== Sus scrofa Transketolase (TKT) ==

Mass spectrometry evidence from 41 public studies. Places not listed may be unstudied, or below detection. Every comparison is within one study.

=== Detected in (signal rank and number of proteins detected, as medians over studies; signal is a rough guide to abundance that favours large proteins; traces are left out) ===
- pancreatic ductal organoids | rank 41 of 8300 (1 study)
- IPEC-J2 cells (Sus scrofa with Salmonella enterica) | rank 22 of 2100 (1 study)
- IPEC-J2 cells | rank 22 of 2000 (1 study)
- stomach pylorus | rank 27 of 3000 (1 study)
- kidney | rank 29 of 3300 (1 study)
- peripheral blood mononuclear cells | rank 27 of 2800 (1 study)
- airway leukocytes | rank 40 of 2400 (1 study)
- lung | rank 60 of 4600 (1 study)
- duodenum | rank 57 of 3500 (1 study)
- ileum | rank 60 of 3300 (1 study)
- pituitary gland | rank 100 of 6400 (1 study)
- lung lower lobe | rank 76 of 3200 (1 study)
- jejunum | rank 86 of 3500 (1 study)
- lung upper lobe | rank 80 of 2900 (1 study)
- distal colon | rank 84 of 3200 (1 study)
- cerebral cortex | rank 100 of 4600 (1 study)
- liver | rank 110 of 3700 (2 studies, 87 to 120)
- stomach fundus | rank 88 of 2400 (1 study)
- lung | rank 120 of 4200 (2 studies, 94 to 140)
- jejunum (Sus scrofa domesticus with Porcine epidemic diarrhea virus) | rank 64 of 1300 (1 study)
- breast | rank 91 of 2200 (1 study)
- caudate nucleus | rank 140 of 5100 (1 study)
- jejunum | rank 75 of 1300 (1 study)
- bladder urothelium | rank 53 of 490 (1 study)
- proximal colon | rank 150 of 3500 (1 study)
- pancreas | rank 210 of 6500 (2 studies, 200 to 210)
- endometrium | rank 190 of 5100 (1 study)
- anterior pituitary cells | rank 260 of 6400 (1 study)
- cecum | rank 220 of 3500 (1 study)
- artery | rank 200 of 2100 (1 study)
- small intestine submucosa | rank 170 of 1300 (1 study)
- right atrium | rank 330 of 5200 (1 study)
- oocytes | rank 200 of 1700 (1 study)
- left atrium | rank 380 of 5200 (1 study)
- vocal fold | rank 220 of 1600 (1 study)
- left ventricle | rank 460 of 5000 (1 study)
- right ventricle | rank 480 of 5000 (1 study)
- granulosa cells | rank 540 of 3700 (2 studies, 430 to 650)
- fermented sausage (Sus scrofa with Lactococcus lactis) | rank 400 of 1900 (1 study)
- longissimus dorsi muscle | rank 780 of 5100 (1 study)
- blood plasma | rank 360 of 1000 (1 study)
- glomerulus | rank 490 of 1400 (1 study)
- heart left ventricle | rank 680 of 2400 (2 studies, 640 to 720)
- heart | rank 700 of 2400 (1 study)
- articular cartilage | rank 330 of 520 (1 study)
- skeletal muscle | rank 940 of 3000 (1 study)
- heart | rank 650 of 1400 (1 study)

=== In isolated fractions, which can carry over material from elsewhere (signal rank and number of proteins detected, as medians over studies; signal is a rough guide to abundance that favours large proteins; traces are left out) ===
- kidney, cytosol | rank 36 of 1600 (1 study)
- liver, cytosol | rank 80 of 1300 (1 study)
- liver, microsomes | rank 150 of 1800 (1 study)
- artery, decellularized extracellular matrix | rank 180 of 2400 (1 study)
- liver, microsomes | rank 220 of 1600 (1 study)
- breast, decellularized extracellular matrix | rank 200 of 1300 (1 study)
- gastric parietal cells, stimulation-associated vesicles | rank 280 of 2400 (1 study)
- gastric parietal cells, tubulovesicles | rank 300 of 2400 (1 study)
- seminal plasma, extracellular vesicles | rank 410 of 1800 (1 study)

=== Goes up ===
- abdominal sepsis with early APRV vs sham laparotomy, in blood plasma of female Yorkshire pigs depleted of abundant proteins, 36 h into the experiment: 4.6-fold (n=4)

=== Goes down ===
- 6 months vs 0 months old, small-body Lijiang pigs, in longissimus dorsi muscle of small-body Lijiang pigs: 1.8-fold (n=3)
- adult pig vs piglet source tissue, in decellularized stomach extracellular matrix from pigs: 4.9-fold (n=3)